== Flavobacterium johnsoniae sucC – Succinate--CoA ligase [ADP-forming] subunit beta [A5FHX8] ==

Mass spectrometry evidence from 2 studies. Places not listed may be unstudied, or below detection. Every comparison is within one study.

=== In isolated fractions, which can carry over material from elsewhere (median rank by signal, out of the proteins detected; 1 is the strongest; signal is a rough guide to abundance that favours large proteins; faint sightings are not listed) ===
- cultured cells, soluble fraction: #66 of 2400 (1 study)
- cultured cells, outer membrane: #130 of 1800 (1 study)
- cultured cells, culture medium: #130 of 1200 (1 study)
- cultured cells, membranes: #190 of 1800 (1 study)